Y-box-binding protein 1 (Ybx1), Rattus norvegicus

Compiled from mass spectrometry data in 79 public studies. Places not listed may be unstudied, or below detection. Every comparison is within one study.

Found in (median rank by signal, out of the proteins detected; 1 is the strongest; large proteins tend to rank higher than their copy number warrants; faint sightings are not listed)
- cultured neuronal cells [no. 210 of 6300 (1 study)]
- R28 cells [no. 210 of 4200 (1 study)]
- INS-1 cells [no. 320 of 5000 (1 study)]
- astrocytes [no. 300 of 3700 (1 study)]
- skeletal muscle [no. 240 of 1700 (1 study)]
- cardiac fibroblasts [no. 320 of 2800 (1 study)]
- PC12 cells [no. 370 of 3600 (3 studies, 160 to 510)]
- spleen [no. 330 of 2600 (1 study)]
- skin [no. 200 of 780 (1 study)]
- blood [no. 270 of 1400 (1 study)]
- bone marrow mesenchymal stromal cells [no. 630 of 7300 (1 study)]
- cardiomyocytes [no. 470 of 3000 (3 studies, 330 to 1700)]
- C6 cells [no. 320 of 1300 (1 study)]
- thymus [no. 560 of 3800 (1 study)]
- left ventricle [no. 670 of 5400 (1 study)]
- retina [no. 240 of 690 (1 study)]
- RCS cells [no. 550 of 3400 (1 study)]
- atrial cardiomyocytes [no. 640 of 4400 (1 study)]
- right atrium [no. 740 of 5700 (1 study)]
- right ventricle [no. 750 of 5300 (1 study)]
- left atrium [no. 790 of 5600 (1 study)]
- NR8383 macrophages [no. 390 of 1300 (1 study)]
- INS-1E cells [no. 880 of 6300 (2 studies, 580 to 1200)]
- INS-1 832/13 cells [no. 640 of 3200 (1 study)]
- testis [no. 610 of 2900 (3 studies, 66 to 630)]
- prostate [no. 710 of 3900 (1 study)]
- cortical neurons [no. 690 of 3300 (2 studies, 450 to 920)]
- ovary [no. 590 of 2400 (1 study)]
- cardiomyocyte-neuron co-culture [no. 640 of 2500 (1 study)]
- heart ventricle [no. 600 of 2100 (1 study)]
- liver microtissues [no. 400 of 880 (1 study)]
- periodontal ligament [no. 340 of 600 (1 study)]
- colon [no. 620 of 1800 (1 study)]
- heart [no. 990 of 4400 (7 studies, 200 to 2400)]
- submandibular gland [no. 1100 of 4700 (1 study)]
- liver [no. 880 of 2900 (12 studies, middle half 580 to 1000)]
- lung [no. 1300 of 6400 (2 studies, 510 to 2100)]
- biotube graft [no. 740 of 1600 (1 study)]
- kidney [no. 1000 of 2900 (5 studies, 620 to 1400)]
- bronchoalveolar lavage fluid [no. 630 of 1100 (1 study)]
- muscle [no. 730 of 1400 (1 study)]
- trigeminal ganglion [no. 1500 of 4800 (1 study)]
- heart left ventricle [no. 1300 of 3300 (2 studies, 1200 to 1400)]
- Sertoli cells [no. 1600 of 4400 (1 study)]
- spermatids [no. 1600 of 4200 (1 study)]
- NR8383 cells [no. 1600 of 3700 (2 studies, 450 to 2700)]
- brain [no. 1600 of 3600 (4 studies, 450 to 2500)]
- visual cortex [no. 1100 of 1900 (1 study)]
- spermatocytes [no. 1700 of 4300 (1 study)]
- cerebral cortex [no. 1600 of 3900 (1 study)]
- primitive heart tube [no. 2800 of 7100 (1 study)]
- heart primordium [no. 2900 of 7200 (1 study)]
- neurointermediate lobe of pituitary [no. 3100 of 7800 (1 study)]
- hippocampus [no. 3100 of 6800 (4 studies, 1900 to 3700)]

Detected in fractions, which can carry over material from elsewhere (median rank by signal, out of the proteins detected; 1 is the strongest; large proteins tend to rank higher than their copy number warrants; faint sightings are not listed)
- liver, microsomes [no. 23 of 5400 (1 study)]
- L6 myoblasts, membranes [no. 200 of 6200 (1 study)]
- INS-1E cells, membranes [no. 410 of 9300 (1 study)]
- INS-1E cells, nucleus [no. 520 of 9300 (1 study)]
- cardiomyocytes, membranes and myofilaments [no. 230 of 1500 (1 study)]
- cultured neuronal cells, culture medium [no. 360 of 2900 (1 study)]
- PC12 cells, culture medium [no. 280 of 1600 (2 studies, 250 to 310)]
- INS-1E cells, cytoplasm [no. 650 of 6800 (1 study)]

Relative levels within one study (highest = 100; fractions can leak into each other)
- testis 100, skeletal muscle 53, liver 30, spleen 27, down to brain 6

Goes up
- MCAO with 7 days reperfusion vs sham [right cerebral cortex of adult rats]: 1.9× (n=4)
- MCAO with 14 days reperfusion vs sham [right cerebral cortex of adult rats]: 1.8× (n=4)
- 15 days vs day of myocardial infarction, untreated [heart tissue of rats]: 2.2× (n=3)
- NHE6 knockout vs wild type [hippocampus of 8.5-month-old male rats]: 1.3× (n=7)
- iE-DAP (24 h) vs untreated [rat alveolar macrophage NR8383 cells]: 1.5× (n=4)

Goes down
- 1 day of differentiation vs undifferentiated myoblasts [membrane-enriched fraction of rat L6 myoblast cell line differentiated into myotubes]: 1.4× (n=3)
- 3 days of differentiation vs undifferentiated myoblasts [membrane-enriched fraction of rat L6 myoblast cell line differentiated into myotubes]: 1.6× (n=3)
- 7-day myotubes vs undifferentiated myoblasts [membrane-enriched fraction of rat L6 myoblast cell line differentiated into myotubes]: 1.4× (n=3)
- morphine (10 mg/kg daily, 10 days) vs saline control [liver microsomal fraction of adult male Wistar rats]: 1.6× (n=3)

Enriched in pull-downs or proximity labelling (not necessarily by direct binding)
- UV crosslinked vs non-crosslinked, phenylephrine-treated cells [RNA-interactome-capture pull-downs from cultured neonatal rat cardiomyocytes]: 2.4× (n=2)
- catalytically inactive Tent5a M1 pull-down vs uninduced control pull-down [anti-HA pull-downs from rat INS-1E cells]: 2.8× (n=4)
- PDE3A1-mCherry pull-down vs mCherry alone [RFP-Trap pull-downs from neonatal rat ventricular myocytes]: 2.6× (n=3)
- PDE3A2-mCherry pull-down vs mCherry alone [RFP-Trap pull-downs from neonatal rat ventricular myocytes]: 2.3× (n=3)

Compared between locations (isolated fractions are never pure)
- brain vs liver [Rattus norvegicus]: 3.7× lower (n=3)
- defect callus with scaffold vs contralateral bone, diabetic rats, 21 days [femoral bone tissue of rats]: 2.8× higher (n=4)
- nucleus vs total lysate [Rattus norvegicus INS-1E cells]: 1.8× higher (n=3)
- liver vs brain [Rattus norvegicus]: 4.4× higher (n=8, technical repeats)
- skeletal muscle vs liver, both fresh frozen [Rattus norvegicus]: 1.8× lower (n=4)
- skeletal muscle vs heart [Rattus norvegicus]: 2.6× higher (n=8, technical repeats)
- testis vs liver [Rattus norvegicus]: 1.7× higher (n=3)

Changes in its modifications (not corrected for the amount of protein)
- S174 phosphorylation (P62961): myocardial hypertrophy and fibrosis model vs control [rat cardiac cells in an in vitro model of myocardial hypertrophy and fibrosis]: 1.5× lower (n=3)